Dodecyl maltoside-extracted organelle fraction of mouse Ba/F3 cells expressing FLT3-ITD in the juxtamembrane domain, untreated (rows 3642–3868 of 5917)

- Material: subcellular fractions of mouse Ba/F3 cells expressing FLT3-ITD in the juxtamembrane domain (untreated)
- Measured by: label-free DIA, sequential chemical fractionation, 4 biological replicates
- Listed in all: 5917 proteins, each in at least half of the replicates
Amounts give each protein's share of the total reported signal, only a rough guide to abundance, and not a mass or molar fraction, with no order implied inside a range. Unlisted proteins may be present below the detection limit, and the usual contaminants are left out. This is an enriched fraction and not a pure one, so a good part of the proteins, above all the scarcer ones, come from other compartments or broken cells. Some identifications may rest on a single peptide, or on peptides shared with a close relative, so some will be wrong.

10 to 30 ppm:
- Aacs (Acetoacetyl-CoA synthetase) [Q9D2R0]  annotated in: cytoplasm and cytosol
- Aamp
- Aifm2 (Ferroptosis suppressor protein 1) [Q8BUE4]  annotated in: lipid droplet and cell membrane
- Ak1 (Adenylate kinase isoenzyme 1) [Q9R0Y5]  annotated in: cytoplasm
- Alg3 (Dol-P-Man:Man(5)GlcNAc(2)-PP-Dol alpha-1,3-mannosyltransferase) [Q8K2A8]  annotated in: endoplasmic reticulum
- Alg6 (Dolichyl pyrophosphate Man9GlcNAc2 alpha-1,3-glucosyltransferase) [Q3TAE8]  annotated in: endoplasmic reticulum
- Ankrd17 (Ankyrin repeat domain-containing protein 17) [Q99NH0]  annotated in: cytoplasm and nucleus
- Ap1g2 (AP-1 complex subunit gamma-like 2) [O88512]  annotated in: Golgi and cytoplasmic vesicle membrane
- Ap3d1 (AP-3 complex subunit delta-1) [O54774]  annotated in: cytoplasm and Golgi
- Ap3s1 (AP-3 complex subunit sigma-1) [Q9DCR2]  annotated in: Golgi and cytoplasmic vesicle membrane
- Aplp2 (Amyloid beta precursor like protein 2) [Q06335]  annotated in: cell membrane and nucleus
- Arid1a (AT-rich interactive domain-containing protein 1A) [A2BH40]  annotated in: nucleus
- Arid2 (AT-rich interactive domain-containing protein 2) [E9Q7E2]  annotated in: nucleus
- Asah2 (Neutral ceramidase) [Q9JHE3]  annotated in: cell membrane and membrane raft
- Asl (Argininosuccinate lyase) [Q91YI0]
- Asrgl1 (Isoaspartyl peptidase/L-asparaginase) [Q8C0M9]  annotated in: cytoplasm
- Atg2b (Autophagy-related protein 2 homolog B) [Q80XK6]  annotated in: preautophagosomal structure membrane and lipid droplet
- Atg3 (Ubiquitin-like-conjugating enzyme ATG3) [Q9CPX6]  annotated in: cytoplasm
- Atp5o
- Bbx (HMG box transcription factor BBX) [Q8VBW5]  annotated in: nucleus
- BC100530
- Brcc3 (Lys-63-specific deubiquitinase BRCC36) [P46737]  annotated in: nucleus and cytoplasm
- Brox (BRO1 domain-containing protein BROX) [Q8K2Q7]  annotated in: nucleus
- Casd1 (N-acetylneuraminate (7)9-O-acetyltransferase) [Q7TN73]  annotated in: Golgi
- Ccdc50 (Coiled-coil domain-containing protein 50) [Q810U5]  annotated in: cytoplasm
- Ccdc86 (Coiled-coil domain-containing protein 86) [Q9JJ89]  annotated in: nucleus and chromosome
- Ccnb2 (G2/mitotic-specific cyclin-B2) [P30276]
- Cd180 (CD180 antigen) [Q62192]  annotated in: cell membrane
- Cd99l2 (CD99 antigen-like protein 2) [Q8BIF0]  annotated in: cell membrane and cell junction
- Cdc40 (Pre-mRNA-processing factor 17) [Q9DC48]  annotated in: nucleus
- Ceacam1 (Cell adhesion molecule CEACAM1) [P31809]  annotated in: cell membrane and lateral cell membrane
- Cebpe (CCAAT/enhancer-binding protein epsilon) [Q6PZD9]  annotated in: nucleus
- Cfap20 (Cilia- and flagella-associated protein 20) [Q8BTU1]  annotated in: nucleus and cytoplasm
- Cggbp1 (CGG triplet repeat-binding protein 1) [Q8BHG9]  annotated in: nucleus
- Chaf1b (Chromatin assembly factor 1 subunit B) [Q9D0N7]  annotated in: nucleus and cytoplasm
- Chrac1 (Chromatin accessibility complex protein 1) [Q9JKP8]  annotated in: nucleus
- Cic (Protein capicua homolog) [Q924A2]  annotated in: nucleus
- Clasp1 (CLIP-associating protein 1) [Q80TV8]  annotated in: cytoplasm and cytoskeleton
- Cldnd1 (Claudin domain-containing protein 1) [Q9CQX5]  annotated in: cell junction and tight junction
- Clk3 (Dual specificity protein kinase CLK3) [O35492]  annotated in: nucleus and cytoplasm
- Cluh (Clustered mitochondria protein homolog) [Q5SW19]  annotated in: cytoplasm and cytoplasmic granule
- Cog3 (Conserved oligomeric Golgi complex subunit 3) [Q8CI04]  annotated in: Golgi
- Commd5 (COMM domain-containing protein 5) [Q8R395]  annotated in: nucleus and cytoplasm
- Commd8 (COMM domain-containing protein 8) [Q9CZG3]  annotated in: cytoplasm and nucleus
- Cpne1 (Copine-1) [Q8C166]  annotated in: nucleus and cytoplasm
- Cpxm2 (Inactive carboxypeptidase-like protein X2) [Q9D2L5]  annotated in: secreted
- Creb1 (Cyclic AMP-responsive element-binding protein 1) [Q01147]  annotated in: nucleus
- Ctnna1 (Catenin alpha-1) [P26231]  annotated in: cytoplasm and cytoskeleton
- Cwf19l1 (CWF19-like protein 1) [Q8CI33]
- Cyb561a3 (Lysosomal membrane ascorbate-dependent ferrireductase CYB561A3) [Q6P1H1]  annotated in: late endosome membrane and lysosome
- Cyb561d2 (Transmembrane reductase CYB561D2) [Q9WUE3]  annotated in: endoplasmic reticulum and cytoplasmic vesicle membrane
- Cystm1 (Cysteine-rich and transmembrane domain-containing protein 1) [Q8K353]  annotated in: membrane
- Dag1 (Dystroglycan 1) [Q62165]  annotated in: secreted and extracellular space
- Dcaf7 (DDB1- and CUL4-associated factor 7) [P61963]  annotated in: cytoplasm and nucleus
- Dctn3 (Dynactin subunit 3) [Q9Z0Y1]  annotated in: cytoplasm and cytoskeleton
- Ddx50 (ATP-dependent RNA helicase DDX50) [Q99MJ9]  annotated in: nucleus and nucleolus
- Dera (Deoxyribose-phosphate aldolase) [Q91YP3]  annotated in: cytoplasm and cytoplasmic granule
- Dgke (Diacylglycerol kinase epsilon) [Q9R1C6]  annotated in: membrane and cytoplasm
- Dhx37
- Dhx38
- Dimt1 (Dimethyladenosine transferase) [Q9D0D4]  annotated in: nucleus and nucleoplasm
- Dis3 (Exosome complex exonuclease RRP44) [Q9CSH3]  annotated in: cytoplasm and nucleus
- Dnajc9 (DnaJ homolog subfamily C member 9) [Q91WN1]  annotated in: nucleus and cytoplasm
- Dpp7 (Dipeptidyl peptidase 2) [Q9ET22]  annotated in: lysosome and cytoplasmic vesicle
- Dscr3
- Ears2 (Nondiscriminating glutamyl-tRNA synthetase EARS2, mitochondrial) [Q9CXJ1]  annotated in: mitochondrion
- Ehmt2 (Histone-lysine N-methyltransferase EHMT2) [Q9Z148]  annotated in: nucleus and chromosome
- Eif4g3 (Eukaryotic translation initiation factor 4 gamma 3) [Q80XI3]
- Etv3 (ETS translocation variant 3) [Q8R4Z4]  annotated in: nucleus
- Exosc4 (Exosome complex component RRP41) [Q921I9]  annotated in: cytoplasm and nucleus
- Exosc6 (Exosome complex component MTR3) [Q8BTW3]  annotated in: cytoplasm and nucleus
- Exosc7 (Exosome complex exonuclease RRP42) [Q9D0M0]  annotated in: nucleus and nucleolus
- Fam234a (Protein FAM234A) [Q8C0Z1]  annotated in: membrane
- Fam53b (Protein FAM53B) [Q8BGR5]  annotated in: nucleus
- Fbxo6 (F-box only protein 6) [Q9QZN4]  annotated in: cytoplasm
- Flii (Protein flightless-1 homolog) [Q9JJ28]  annotated in: nucleus and cytoplasm
- Fv1 (Friend virus susceptibility protein 1) [P70213]
- Galnt4 (Polypeptide N-acetylgalactosaminyltransferase 4) [O08832]  annotated in: Golgi
- Gbe1 (1,4-alpha-glucan-branching enzyme) [Q9D6Y9]
- Ggps1 (Geranylgeranyl pyrophosphate synthase) [Q9WTN0]  annotated in: cytoplasm and perinuclear region
- Ggta1 (N-acetyllactosaminide alpha-1,3-galactosyltransferase) [P23336]  annotated in: Golgi
- Gmip (GEM-interacting protein) [Q6PGG2]
- Gtf2f1 (General transcription factor IIF subunit 1) [Q3THK3]  annotated in: nucleus
- Gxylt1 (Glucoside xylosyltransferase 1) [Q3UHH8]  annotated in: membrane
- H2-T24
- Hdac5 (Histone deacetylase 5) [Q9Z2V6]  annotated in: nucleus and cytoplasm
- Herc4 (Probable E3 ubiquitin-protein ligase HERC4) [Q6PAV2]  annotated in: cytoplasm and cytosol
- Hgh1 (Protein HGH1 homolog) [Q8C3I8]
- Hspbp1 (Hsp70-binding protein 1) [Q99P31]
- Idua (Alpha-L-iduronidase) [P48441]  annotated in: lysosome
- Ifngr1 (Interferon gamma receptor 1) [P15261]  annotated in: cell membrane
- Il27ra (Interleukin-27 receptor subunit alpha) [O70394]  annotated in: membrane
- Impdh1 (Inosine-5'-monophosphate dehydrogenase 1) [P50096]  annotated in: cytoplasm and nucleus
- Inafm2
- Ints5 (Integrator complex subunit 5) [Q8CHT3]  annotated in: nucleus and cytoplasm
- Ints7 (Integrator complex subunit 7) [Q7TQK1]  annotated in: nucleus and chromosome
- Ip6k1 (Inositol hexakisphosphate kinase 1) [Q6PD10]  annotated in: cytoplasm and nucleus
- Iws1 (Protein IWS1 homolog) [Q8C1D8]  annotated in: nucleus
- Jpt1 (Jupiter microtubule associated homolog 1) [P97825]  annotated in: nucleus and cytoplasm
- Kcnab2 (Voltage-gated potassium channel subunit beta-2) [P62482]  annotated in: cytoplasm and membrane
- Kif22 (Kinesin-like protein KIF22) [Q3V300]  annotated in: nucleus and cytoplasm
- Kti12 (Protein KTI12 homolog) [Q9D1R2]
- Lilrb3
- Limd1 (LIM domain-containing protein 1) [Q9QXD8]  annotated in: cytoplasm and nucleus
- Lipt2 (Octanoyl-[acyl-carrier-protein]:protein N-octanoyltransferase LIPT2, mitochondrial) [Q9D009]  annotated in: mitochondrion
- Lpxn (Leupaxin) [Q99N69]  annotated in: cytoplasm and cell junction
- Lrch4 (Leucine-rich repeat and calponin homology domain-containing protein 4) [Q921G6]  annotated in: cell membrane
- Lrrc57 (Leucine-rich repeat-containing protein 57) [Q9D1G5]  annotated in: membrane
- Lrrc8a (Volume-regulated anion channel subunit LRRC8A) [Q80WG5]  annotated in: cell membrane and lysosome
- Lyz1 (Lysozyme C-1) [P17897]  annotated in: secreted
- Mad1l1 (Mitotic spindle assembly checkpoint protein MAD1) [Q9WTX8]  annotated in: nucleus and chromosome
- Mapk14 (Mitogen-activated protein kinase 14) [P47811]  annotated in: cytoplasm and nucleus
- Mbd2 (Methyl-CpG-binding domain protein 2) [Q9Z2E1]  annotated in: nucleus and chromosome
- Mbtps1 (Membrane-bound transcription factor site-1 protease) [Q9WTZ2]  annotated in: endoplasmic reticulum and Golgi
- Mecom (Histone-lysine N-methyltransferase MECOM) [P14404]  annotated in: nucleus and cytoplasm
- Med8 (Mediator of RNA polymerase II transcription subunit 8) [Q9D7W5]  annotated in: nucleus
- Mepce (7SK snRNA methylphosphate capping enzyme) [Q8K3A9]  annotated in: nucleus
- Metap1d (Methionine aminopeptidase 1D, mitochondrial) [Q9CPW9]  annotated in: mitochondrion
- Mettl26 (Methyltransferase-like 26) [Q9DCS2]
- Mief1 (Mitochondrial dynamics protein MID51) [Q8BGV8]  annotated in: mitochondrion
- Mrgbp (MRG/MORF4L-binding protein) [Q9DAT2]  annotated in: nucleus
- Mrm2 (rRNA methyltransferase 2, mitochondrial) [Q9CPY0]  annotated in: mitochondrion
- Mrs2 (Magnesium transporter MRS2 homolog, mitochondrial) [Q5NCE8]  annotated in: mitochondrion
- Mthfsl
- Mtmr6 (Phosphatidylinositol-3,5-bisphosphate 3-phosphatase MTMR6) [Q8VE11]  annotated in: cytoplasm and endoplasmic reticulum
- Mtrf1 (Peptide chain release factor 1, mitochondrial) [Q8K126]  annotated in: mitochondrion
- Mvb12a (Multivesicular body subunit 12A) [Q78HU3]  annotated in: cytoplasm and cytoskeleton
- Mvp (Major vault protein) [Q9EQK5]  annotated in: cytoplasm and nucleus
- Myo19 (Unconventional myosin-XIX) [Q5SV80]  annotated in: mitochondrion and cytoplasm
- Nans (N-acetylneuraminate-9-phosphate synthase) [Q99J77]  annotated in: cytoplasm
- Nbeal2 (Neurobeachin-like protein 2) [Q6ZQA0]  annotated in: endoplasmic reticulum
- Ncaph (Condensin complex subunit 2) [Q8C156]  annotated in: nucleus and cytoplasm
- Ncf2 (Neutrophil cytosol factor 2) [O70145]  annotated in: cytoplasm
- Nf1 (Neurofibromin) [Q04690]  annotated in: nucleus and nucleolus
- Nfya (Nuclear transcription factor Y subunit alpha) [P23708]  annotated in: nucleus
- Nfyb (Nuclear transcription factor Y subunit beta) [P63139]  annotated in: nucleus
- Nfyc (Nuclear transcription factor Y subunit gamma) [P70353]  annotated in: nucleus
- Nmnat3 (Nicotinamide/nicotinic acid mononucleotide adenylyltransferase 3) [Q99JR6]  annotated in: mitochondrion
- Nop10 (H/ACA ribonucleoprotein complex subunit 3) [Q9CQS2]  annotated in: nucleus and nucleolus
- Nt5c2 (Cytosolic purine 5'-nucleotidase) [Q3V1L4]  annotated in: cytoplasm and cytosol
- Nudt16l1 (Tudor-interacting repair regulator protein) [Q8VHN8]  annotated in: nucleus
- Nup133 (Nuclear pore complex protein Nup133) [Q8R0G9]  annotated in: nucleus and nuclear pore complex
- Orc4 (Origin recognition complex subunit 4) [O88708]  annotated in: nucleus
- Osbpl1a (Oxysterol-binding protein-related protein 1) [Q91XL9]  annotated in: late endosome
- Osbpl3 (Oxysterol-binding protein-related protein 3) [Q9DBS9]  annotated in: endoplasmic reticulum and cytoplasm
- Ovca2 (Esterase OVCA2) [Q9D7E3]
- Paip2 (Polyadenylate-binding protein-interacting protein 2) [Q9D6V8]  annotated in: cytoplasm
- Pbk (Lymphokine-activated killer T-cell-originated protein kinase) [Q9JJ78]
- Pcm1 (Pericentriolar material 1 protein) [Q9R0L6]  annotated in: cytoplasm and cytoskeleton
- Pdcd4 (Programmed cell death protein 4) [Q61823]  annotated in: nucleus and cytoplasm
- Pex12 (Peroxisome assembly protein 12) [Q8VC48]  annotated in: peroxisome
- Pfdn1 (Prefoldin subunit 1) [Q9CWM4]
- Pfdn5 (Prefoldin subunit 5) [Q9WU28]  annotated in: nucleus
- Pfdn6 (Prefoldin subunit 6) [Q03958]
- Phf6 (PHD finger protein 6) [Q9D4J7]  annotated in: nucleus and nucleolus
- Pigh (Phosphatidylinositol N-acetylglucosaminyltransferase subunit H) [Q5M9N4]  annotated in: cytoplasm
- Pigm (GPI alpha-1,4-mannosyltransferase I, catalytic subunit) [Q8C2R7]  annotated in: endoplasmic reticulum
- Pik3cg (Phosphatidylinositol 4,5-bisphosphate 3-kinase catalytic subunit gamma isoform) [Q9JHG7]  annotated in: cytoplasm and cell membrane
- Pin4 (Peptidyl-prolyl cis-trans isomerase NIMA-interacting 4) [Q9CWW6]  annotated in: nucleus and nucleolus
- Plcg2 (1-phosphatidylinositol 4,5-bisphosphate phosphodiesterase gamma-2) [Q8CIH5]  annotated in: membrane raft
- Plekhb2 (Pleckstrin homology domain-containing family B member 2) [Q9QZC7]  annotated in: recycling endosome membrane
- Pofut2 (GDP-fucose protein O-fucosyltransferase 2) [Q8VHI3]  annotated in: endoplasmic reticulum and Golgi
- Polb (DNA polymerase beta) [Q8K409]  annotated in: nucleus and cytoplasm
- Polr2d (DNA-directed RNA polymerase II subunit RPB4) [Q9D7M8]  annotated in: nucleus
- Ppp1r10 (Serine/threonine-protein phosphatase 1 regulatory subunit 10) [Q80W00]  annotated in: nucleus and chromosome
- Ppp2r2a (Serine/threonine-protein phosphatase 2A 55 kDa regulatory subunit B alpha isoform) [Q6P1F6]
- Prc1 (Protein regulator of cytokinesis 1) [Q99K43]  annotated in: nucleus and cytoplasm
- Prcp (Lysosomal Pro-X carboxypeptidase) [Q7TMR0]  annotated in: lysosome
- Prelid3b (PRELI domain containing protein 3B) [Q9CYY7]
- Psmd5 (26S proteasome non-ATPase regulatory subunit 5) [Q8BJY1]
- Pxylp1 (2-phosphoxylose phosphatase 1) [Q8BHA9]  annotated in: Golgi
- Racgap1 (Rac GTPase-activating protein 1) [Q9WVM1]  annotated in: nucleus and cytoplasm
- Rbm26 (RNA-binding protein 26) [Q6NZN0]
- Rdh10 (Retinol dehydrogenase 10) [Q8VCH7]  annotated in: microsome membrane and endoplasmic reticulum
- Rex1bd (Required for excision 1-B domain-containing protein) [Q9CYZ6]
- Riok1 (Serine/threonine-protein kinase RIO1) [Q922Q2]  annotated in: cytoplasm and cytosol
- Rnf2 (E3 ubiquitin-protein ligase RING2) [Q9CQJ4]  annotated in: nucleus and cytoplasm
- Rps19bp1 (Active regulator of SIRT1) [Q8C6B9]  annotated in: nucleus and nucleolus
- Scyl1 (N-terminal kinase-like protein) [Q9EQC5]  annotated in: cytoplasm and cytoskeleton
- Selplg (P-selectin glycoprotein ligand 1) [Q62170]  annotated in: cell membrane
- Sema4c (Semaphorin-4C) [Q64151]  annotated in: postsynaptic density membrane and cytoplasmic vesicle
- Slc36a2 (Proton-coupled amino acid transporter 2) [Q8BHK3]  annotated in: cell membrane and endoplasmic reticulum
- Sms (Spermine synthase) [P97355]
- Snx16 (Sorting nexin-16) [Q8C080]  annotated in: early endosome membrane and late endosome membrane
- Snx4 (Sorting nexin-4) [Q91YJ2]  annotated in: early endosome and early endosome membrane
- Srsf10 (Serine/arginine-rich splicing factor 10) [Q9R0U0]  annotated in: nucleus
- St7 (Suppressor of tumorigenicity 7 protein) [Q99M96]  annotated in: membrane
- Stx2 (Syntaxin-2) [Q00262]  annotated in: membrane
- Stxbp4 (Syntaxin-binding protein 4) [Q9WV89]  annotated in: cytoplasm
- Sumf1 (Formylglycine-generating enzyme) [Q8R0F3]  annotated in: endoplasmic reticulum
- Supt6h (Transcription elongation factor SPT6) [Q62383]  annotated in: nucleus
- Svil (Supervillin) [Q8K4L3]  annotated in: cell membrane and cytoplasm
- Syk (Tyrosine-protein kinase SYK) [P48025]  annotated in: cell membrane and cytoplasm
- Tbc1d9b (TBC1 domain family member 9B) [Q5SVR0]  annotated in: membrane
- Tcerg1 (Transcription elongation regulator 1) [Q8CGF7]  annotated in: nucleus
- Tes (Testin) [P47226]  annotated in: cytoplasm and cell junction
- Thoc2 (THO complex subunit 2) [B1AZI6]  annotated in: nucleus and cytoplasm
- Thoc6 (THO complex subunit 6 homolog) [Q5U4D9]  annotated in: nucleus
- Thoc7 (THO complex subunit 7 homolog) [Q7TMY4]  annotated in: cytoplasm and nucleus
- Tmem179b (Transmembrane protein 179B) [Q9CY24]  annotated in: membrane
- Tnpo2 (Transportin-2) [Q99LG2]  annotated in: cytoplasm and nucleus
- Top1mt (DNA topoisomerase I, mitochondrial) [Q8R4U6]  annotated in: mitochondrion
- Tox4 (TOX high mobility group box family member 4) [Q8BU11]  annotated in: nucleus and chromosome
- Trit1 (tRNA dimethylallyltransferase) [Q80UN9]  annotated in: mitochondrion and cytoplasm
- Trmt1 (tRNA (guanine(26)-N(2))-dimethyltransferase) [Q3TX08]  annotated in: mitochondrion and nucleus
- Trmt2b (tRNA (uracil-5-)-methyltransferase homolog B) [Q8BQJ6]  annotated in: mitochondrion
- Trpv4 (Transient receptor potential cation channel subfamily V member 4) [Q9EPK8]  annotated in: cell membrane and apical cell membrane
- Tsr1 (Pre-rRNA-processing protein TSR1 homolog) [Q5SWD9]  annotated in: nucleus and nucleolus
- Tssc4 (U5 small nuclear ribonucleoprotein TSSC4) [Q9JHE7]  annotated in: nucleus and cytoplasm
- Tsta3
- Ube2e1 (Ubiquitin-conjugating enzyme E2 E1) [P52482]  annotated in: nucleus
- Unc93b1 (Protein unc-93 homolog B1) [Q8VCW4]  annotated in: endoplasmic reticulum and endosome
- Unk (RING finger protein unkempt homolog) [Q8BL48]  annotated in: cytoplasm
- Urb1 (Nucleolar pre-ribosomal-associated protein 1) [Q571H0]  annotated in: nucleus and nucleolus
- Utp18 (U3 small nucleolar RNA-associated protein 18 homolog) [Q5SSI6]  annotated in: nucleus and nucleolus
- Utp20 (Small subunit processome component 20 homolog) [Q5XG71]  annotated in: nucleus and nucleolus
- Vps4b (Vacuolar protein sorting-associated protein 4B) [P46467]  annotated in: late endosome membrane
- Wdr43 (WD repeat-containing protein 43) [Q6ZQL4]  annotated in: nucleus and nucleolus
- Wdr48 (WD repeat-containing protein 48) [Q8BH57]  annotated in: nucleus and cytoplasm
- Wdr55 (WD repeat-containing protein 55) [Q9CX97]  annotated in: nucleus and nucleolus
- Wdr70 (WD repeat-containing protein 70) [Q3TWF6]
- Wipi2 (WD repeat domain phosphoinositide-interacting protein 2) [Q80W47]  annotated in: preautophagosomal structure membrane
- Xpo7 (Exportin-7) [Q9EPK7]  annotated in: cytoplasm and nucleus
- Xrcc6 (X-ray repair cross-complementing protein 6) [P23475]  annotated in: nucleus and chromosome
- Zfp91 (E3 ubiquitin-protein ligase ZFP91) [Q62511]  annotated in: nucleus
- Znf330 (Zinc finger protein 330) [Q922H9]  annotated in: nucleus and nucleolus
- Znf830 (Zinc finger protein 830) [Q8R1N0]  annotated in: nucleus and chromosome